Title: LHCB1.1 (Chlorophyll a-b binding protein 2, chloroplastic), Arabidopsis thaliana

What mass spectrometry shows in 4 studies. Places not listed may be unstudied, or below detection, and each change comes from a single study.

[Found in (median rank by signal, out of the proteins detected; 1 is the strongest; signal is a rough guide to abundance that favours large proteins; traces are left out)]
  whole plant	no. 5300 of 10000 (1 study)

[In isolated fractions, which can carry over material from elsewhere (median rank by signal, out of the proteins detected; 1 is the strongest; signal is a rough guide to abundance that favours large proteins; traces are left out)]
  thylakoid, grana	no. 2 of 240 (1 study)
  thylakoid, stroma lamellae	no. 14 of 410 (1 study)
  leaf, lipid droplets	no. 21 of 140 (1 study)
  leaf, chloroplasts	no. 69 of 1400 (1 study)